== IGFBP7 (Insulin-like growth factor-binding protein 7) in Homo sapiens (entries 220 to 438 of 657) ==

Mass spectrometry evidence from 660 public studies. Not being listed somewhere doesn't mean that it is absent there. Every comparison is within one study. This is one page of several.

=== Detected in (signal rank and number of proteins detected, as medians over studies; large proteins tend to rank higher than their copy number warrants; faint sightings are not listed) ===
• skin | rank 1900 of 3400 (3 studies, 1600 to 2600)
• high-grade glioma | rank 2100 of 4600 (1 study)
• Caki-1 cells | rank 1900 of 3400 (1 study)
• A431 cells | rank 2500 of 6200 (2 studies, 2200 to 2800)
• pancreas | rank 2600 of 6300 (2 studies, 2500 to 2600)
• DKFZ-BT40 cells | rank 2400 of 5600 (1 study)
• HGEK-16 gingival keratinocytes (Homo sapiens with Aggregatibacter aphrophilus with Aggregatibacter actinomycetemcomitans) | rank 1900 of 3300 (1 study)
• temporal artery | rank 2100 of 4200 (1 study)
• rectal cancer | rank 2100 of 4000 (1 study)
• SCC-25 cells | rank 1900 of 3300 (1 study)
• meibomian gland carcinoma cells | rank 2000 of 3800 (1 study)
• luminal progenitor cells | rank 2500 of 5800 (1 study)
• right atrial appendage | rank 2100 of 3900 (1 study)
• Mono-Mac-6 cells | rank 2500 of 6000 (1 study)
• HGEK-16 gingival keratinocytes | rank 1800 of 3100 (1 study)
• HFFF-TERT fibroblasts (Homo sapiens with Human betaherpesvirus 5) | rank 2800 of 7000 (2 studies, 1800 to 3800)
• HGEK-16 gingival keratinocytes (Homo sapiens with Aggregatibacter actinomycetemcomitans) | rank 1900 of 3300 (1 study)
• keratinocytes | rank 2100 of 4000 (5 studies, 900 to 2900)
• SCC61 cells | rank 1900 of 3300 (1 study)
• BT40 cells | rank 2300 of 4600 (1 study)
• skeletal muscle myotubes | rank 2000 of 3400 (2 studies, 1900 to 2100)
• fibroblasts (Homo sapiens with human cytomegalovirus) | rank 2800 of 6600 (1 study)
• N/TERT-1 keratinocytes | rank 2900 of 6900 (1 study)
• pancreatic tumor epithelium | rank 2000 of 3200 (1 study)
• kidney cortex | rank 2400 of 4600 (2 studies, 1500 to 3200)
• endometrium | rank 2200 of 4000 (1 study)
• HPDE cells | rank 1800 of 2500 (1 study)
• head and neck squamous cell carcinoma tumor | rank 3400 of 9200 (1 study)
• brain microvascular endothelial cells | rank 2400 of 4700 (4 studies, 1800 to 5100)
• SQ20B cells | rank 2000 of 3200 (1 study)
• urinary bladder | rank 2400 of 4600 (1 study)
• HGEK-16 gingival keratinocytes (Homo sapiens with Aggregatibacter aphrophilus) | rank 2100 of 3300 (1 study)
• colon submucosa/wall | rank 2000 of 3000 (1 study)
• SW480 cells | rank 3300 of 8500 (3 studies, 1900 to 3700)
• T24 cells | rank 3200 of 7700 (2 studies, 2700 to 3700)
• iPSC-derived cardiac cells | rank 3000 of 6800 (1 study)
• low-grade serous ovarian carcinoma cell lines | rank 2700 of 5500 (1 study)
• cardiac organoids | rank 3000 of 6600 (1 study)
• skin fibroblasts | rank 2500 of 4500 (6 studies, 700 to 3000)
• HMEC-1 cells | rank 2100 of 3300 (1 study)
• cartilage chondrocytes | rank 2100 of 3100 (1 study)
• TEX cells | rank 3100 of 6800 (1 study)
• HT-1080 cells | rank 3500 of 8500 (2 studies, 2800 to 4200)
• GAMG cells | rank 3200 of 7000 (2 studies, 2900 to 3400)
• breast | rank 2900 of 5900 (1 study)
• 143B cells | rank 2600 of 4500 (1 study)
• MM6 cells | rank 3000 of 5900 (1 study)
• SCaBER cells | rank 2900 of 5400 (1 study)
• pelvis | rank 2900 of 5400 (1 study)
• cortical organoids | rank 2300 of 3400 (1 study)
• HFFF2 cells (Homo sapiens with Human betaherpesvirus 5) | rank 3300 of 6800 (1 study)
• A431/CCKBR cells | rank 2400 of 3500 (1 study)
• A375 cells | rank 3200 of 6400 (2 studies, 2800 to 3600)
• myocardium | rank 3100 of 6000 (1 study)
• limbal epithelial stem cells | rank 2600 of 4100 (1 study)
• skeletal muscle | rank 2800 of 4900 (2 studies, 2700 to 3000)
• brain organoids (Homo sapiens with Oropouche virus) | rank 3000 of 5200 (1 study)
• intracellular in epithelial cells (Pseudomonas aeruginosa with Homo sapiens) | rank 2700 of 4200 (1 study)
• SK-MEL-2 cells | rank 3300 of 6600 (1 study)
• white matter | rank 3400 of 6900 (1 study)
• LM2 cells | rank 3500 of 7400 (1 study)
• Kasumi-1 cells | rank 2700 of 4200 (1 study)
• DKFZ-BT66 cells | rank 3100 of 5700 (1 study)
• U-937 cells | rank 3100 of 5500 (2 studies, 2300 to 3900)
• vertebra | rank 3200 of 5700 (1 study)
• MFM223 and MDA-MB-231 cells | rank 3500 of 6900 (1 study)
• EBC-1 cells | rank 3000 of 5000 (2 studies, 1200 to 4700)
• LGG275 astrocytoma cells | rank 3100 of 5300 (1 study)
• pleura | rank 3200 of 5500 (1 study)
• U2OS cells | rank 4000 of 8700 (3 studies, 2800 to 6200)
• tonsil | rank 3000 of 5000 (1 study)
• medulloblastoma tumor | rank 3900 of 8300 (1 study)
• liver | rank 3000 of 4700 (8 studies, middle half 2300 to 3600)
• MD55A3 cells | rank 3800 of 7700 (1 study)
• 1BR3-hTERT cells | rank 3800 of 7400 (1 study)
• iPSC-derived myoblasts | rank 3400 of 5700 (1 study)
• LM3 cells | rank 3300 of 5300 (1 study)
• NB4 cells | rank 3500 of 6000 (1 study)
• adrenal gland | rank 3200 of 4900 (2 studies, 2300 to 4100)
• BT-474 cells | rank 3200 of 4800 (1 study)
• SK-MEL-28 cells | rank 4900 of 11000 (1 study)
• urothelial cells | rank 4100 of 7500 (1 study)
• MelJuSo cells | rank 3800 of 6700 (1 study)
• cholangiocytes | rank 4100 of 7500 (1 study)
• anterior lens capsule | rank 3500 of 5500 (1 study)
• MM1 cells | rank 3700 of 5900 (1 study)
• osteosarcoma cells | rank 4100 of 7100 (1 study)
• EA.hy926 cells | rank 4300 of 7900 (2 studies, 2900 to 5800)
• placenta barrier model | rank 4100 of 7000 (1 study)
• medulloblastoma | rank 4300 of 7700 (2 studies, 3900 to 4700)
• embryoid bodies | rank 4200 of 7200 (1 study)
• A549 cells | rank 4300 of 7400 (8 studies, middle half 3600 to 4600)
• soleus muscle | rank 3900 of 5800 (1 study)
• cerebral cortex | rank 3900 of 5600 (3 studies, 2500 to 4000)
• SNU-423 cells | rank 4300 of 6600 (1 study)
• OCI-AML2 cells | rank 4100 of 6100 (1 study)
• midbrain organoids | rank 4200 of 6300 (1 study)
• articular chondrocytes | rank 4500 of 7200 (1 study)
• MCF7 cells | rank 4400 of 6900 (1 study)
• THP-1 cells | rank 4300 of 6100 (3 studies, 3100 to 4400)
• embryonic stem cells | rank 5300 of 9000 (1 study)
• U-87 MG cells | rank 4900 of 7400 (1 study)
• iPSC-derived neurons | rank 4600 of 6600 (1 study)
• colon goblet cells | rank 4700 of 6800 (1 study)
• iPSC-derived macrophages | rank 5500 of 9100 (1 study)
• Merkel cell carcinoma xenograft tumor (Homo sapiens with Mus musculus) | rank 6000 of 11000 (1 study)
• Calu-3 cells (Homo sapiens with Severe acute respiratory syndrome coronavirus 2) | rank 5000 of 7400 (1 study)
• iPSC-derived astrocytes (Homo sapiens with JC polyomavirus) | rank 5200 of 7600 (1 study)
• OPM-2 cells | rank 5400 of 8100 (1 study)
• mobilized peripheral blood CD34+ cells | rank 5500 of 8300 (1 study)
• TT cells | rank 5500 of 8100 (1 study)
• HEK293 cells | rank 5600 of 8100 (1 study)
• induced pluripotent stem cells | rank 6500 of 9600 (1 study)

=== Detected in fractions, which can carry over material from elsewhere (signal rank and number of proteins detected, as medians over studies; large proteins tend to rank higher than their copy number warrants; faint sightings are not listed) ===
• iPSC-derived astrocytes, culture medium | rank 3 of 3100 (1 study)
• stem cells from human exfoliated deciduous teeth, culture medium | rank 3 of 2100 (1 study)
• SUIT-2 cells, culture medium | rank 5 of 1900 (1 study)
• keratinocytes, culture medium | rank 6 of 1400 (2 studies, 2 to 10)
• aorta, heparin cation exchange peak | rank 7 of 1900 (1 study)
• HUVEC, culture medium | rank 11 of 3100 (1 study)
• hTERT-RPE1 cells, culture medium | rank 6 of 540 (1 study)
• bone marrow mesenchymal stromal cells, culture medium | rank 10 of 1100 (2 studies, 9 to 10)
• endometrial stromal cells, culture medium | rank 10 of 620 (1 study)
• brain microvascular endothelial cells, culture medium | rank 18 of 1700 (1 study)
• mesenchymal progenitors, culture medium | rank 6 of 190 (1 study)
• ASC52telo cells, extracellular vesicles | rank 27 of 3700 (1 study)
• HBEC34-KT cells, culture medium | rank 17 of 1400 (1 study)
• MDA-MB-231 cells, culture medium | rank 28 of 2300 (4 studies, 5 to 49)
• adipose-derived mesenchymal stem cells, culture medium | rank 10 of 270 (1 study)
• A431 cells, culture medium | rank 21 of 1100 (1 study)
• iPSC-derived cardiomyocytes, culture medium | rank 25 of 1500 (1 study)
• fibroblasts, culture medium | rank 20 of 970 (2 studies, 9 to 31)
• mesenchymal stem cells, culture medium | rank 20 of 950 (1 study)
• mesenchymal stromal cells, extracellular vesicles | rank 31 of 2200 (1 study)
• aqueous humor, depleted of abundant proteins | rank 18 of 530 (1 study)
• dental pulp stem cells, culture medium | rank 38 of 2300 (1 study)
• hBMSC-TERT cells, culture medium | rank 11 of 180 (1 study)
• pancreatic stellate cells, culture medium | rank 42 of 2100 (1 study)
• cancer-associated myofibroblasts, culture medium | rank 30 of 1000 (1 study)
• 3D bone model, culture medium | rank 45 of 2300 (1 study)
• N/TERT keratinocytes, culture medium | rank 26 of 740 (1 study)
• Wharton's jelly mesenchymal stem cells, culture medium | rank 11 of 120 (1 study)
• amniotic mesenchymal stem cells, culture medium | rank 37 of 970 (1 study)
• RPE-1 cells, culture medium | rank 20 of 270 (2 studies, 5 to 35)
• A549 cells, culture medium | rank 46 of 1400 (3 studies, 24 to 47)
• cancer-associated fibroblasts, culture medium | rank 58 of 2300 (2 studies, 28 to 89)
• blood vessel organoids, secretome | rank 28 of 510 (1 study)
• brain microvascular endothelial cells, extracellular vesicles | rank 58 of 2200 (2 studies, 15 to 100)
• HCC4006 cells, culture medium | rank 38 of 850 (1 study)
• adipose-derived mesenchymal stromal cells, culture medium | rank 39 of 870 (4 studies, 18 to 76)
• myotubes, culture medium | rank 71 of 2500 (1 study)
• cerebrospinal fluid, depleted of abundant proteins | rank 42 of 730 (4 studies, 32 to 80)
• dermal fibroblasts, culture medium | rank 38 of 540 (3 studies, 26 to 48)
• HPDE cells, culture medium | rank 73 of 2000 (1 study)
• RL95-2 cells, extracellular vesicles | rank 63 of 1400 (1 study)
• mesenchymal stromal cells, culture medium | rank 21 of 150 (1 study)
• cardiac fibroblasts, culture medium | rank 22 of 160 (1 study)
• IMR-90 cells, culture medium | rank 30 of 270 (1 study)
• HNSCC cell lines, culture medium | rank 100 of 3000 (1 study)
• adipose-derived stem cells, culture medium | rank 49 of 700 (1 study)
• HUVEC, extracellular matrix deposit | rank 81 of 1700 (1 study)
• H2228 cells, culture medium | rank 75 of 1300 (1 study)
• aorta, whole extract | rank 74 of 1200 (1 study)
• cerebrospinal fluid, bead-enriched fraction | rank 64 of 880 (1 study)
• bronchial epithelial cells, mucus | rank 140 of 4000 (1 study)
• LN-308 cells, culture medium | rank 73 of 1100 (1 study)
• SW480 cells, culture medium | rank 140 of 3700 (2 studies, 8 to 270)
• adipocytes, culture medium | rank 91 of 1600 (1 study)
• HaCaT cells, culture medium | rank 78 of 1100 (3 studies, 61 to 160)
• iPSC-derived cardiac fibroblast matrix, decellularized extracellular matrix | rank 180 of 5700 (1 study)
• nasal epithelial cells, mucus | rank 150 of 4000 (1 study)
• osteochondral explant culture medium, culture medium | rank 52 of 450 (1 study)
• U251 cells, culture medium | rank 36 of 200 (1 study)
• urine, extracellular vesicles | rank 89 of 1100 (5 studies, 18 to 200)
• breast cancer cell lines, culture medium | rank 110 of 1500 (1 study)
• amniotic fluid, depleted of abundant proteins (Homo sapiens with Human cytomegalovirus) | rank 100 of 960 (1 study)
• HS-5 cells, culture medium | rank 140 of 1900 (1 study)
• HCC4011 cells, culture medium | rank 98 of 850 (1 study)
• engineered vascular tissue, soluble extract | rank 310 of 8100 (1 study)
• spinal microtissues, culture medium | rank 110 of 830 (1 study)
• SW1573 cells, culture medium | rank 120 of 970 (1 study)
• amniotic epithelial cells, culture medium | rank 120 of 890 (1 study)
• ARPE-19 cells, early endosomes | rank 200 of 2600 (1 study)
• AsPC-1 cells, culture medium | rank 150 of 1300 (1 study)
• LN-229 cells, culture medium | rank 58 of 200 (1 study)
• RPE-1 cells, cell-derived extracellular matrix | rank 150 of 1200 (1 study)
• induced pluripotent stem cells, culture medium | rank 170 of 1600 (1 study)
• atherosclerotic plaque, culture medium | rank 96 of 470 (1 study)
• pancreatic ductal adenocarcinoma cells, secretome | rank 260 of 3100 (1 study)
• glioma cells, extracellular vesicles | rank 150 of 980 (1 study)
• T98G cells, culture medium | rank 100 of 450 (1 study)
• cerebrospinal fluid, extracellular vesicles | rank 180 of 1300 (1 study)
• metastatic melanoma tissue, extracellular vesicles | rank 400 of 6000 (1 study)
• LS1034 cells, culture medium | rank 420 of 5700 (1 study)
• engineered vascular tissue, ECM-enriched extract (guanidine) | rank 500 of 7800 (1 study)
• glioblastoma cells, culture medium | rank 280 of 2300 (2 studies, 54 to 500)
• ARPE-19 cells, late endosomes | rank 290 of 2400 (1 study)
• blood plasma, perchloric acid-soluble fraction | rank 150 of 660 (1 study)
• glioblastoma cells, mitochondria-associated membranes | rank 530 of 7500 (1 study)
• HPDE H6c7 cells, culture medium | rank 140 of 510 (1 study)
• WI-26 fibroblasts, culture medium | rank 290 of 2000 (1 study)
• aorta, anion exchange early peak | rank 230 of 1200 (1 study)
• blood plasma, depleted of abundant proteins | rank 310 of 2200 (6 studies, 280 to 690)
• MDA-MB-231 cells, extracellular vesicles | rank 270 of 1600 (2 studies, 250 to 300)
• colorectal cancer cell lines, culture medium | rank 460 of 4100 (1 study)
• fibroblasts, mitochondria | rank 420 of 2300 (1 study)
• aorta, anion exchange late peak | rank 320 of 1200 (1 study)
• PANC-1 cells, culture medium | rank 390 of 1600 (3 studies, 53 to 740)
• trophectoderm stem cells, extracellular vesicles | rank 470 of 2300 (1 study)
• cerebral organoids, extracellular vesicles | rank 370 of 1300 (1 study)
• THP-1 cells, culture medium | rank 470 of 2000 (1 study)
• lung cancer cell lines, culture medium | rank 700 of 4100 (1 study)
• U937 cells, culture medium | rank 530 of 2100 (1 study)
• retinal pigment epithelium, mitochondria-enriched fraction | rank 800 of 4100 (1 study)
• MDA-MB-231 cells, membranes | rank 830 of 4300 (1 study)
• pancreatic cancer cell lines, culture medium | rank 690 of 2900 (2 studies, 470 to 900)
• neuroblastoma xenograft, plasma membrane | rank 870 of 4500 (1 study)
• vascular smooth muscle cells, extracellular vesicles | rank 880 of 3900 (1 study)
• MDA-MB-468 cells, culture medium | rank 720 of 2400 (1 study)
• cerebral cortex, microvessels | rank 1300 of 6100 (1 study)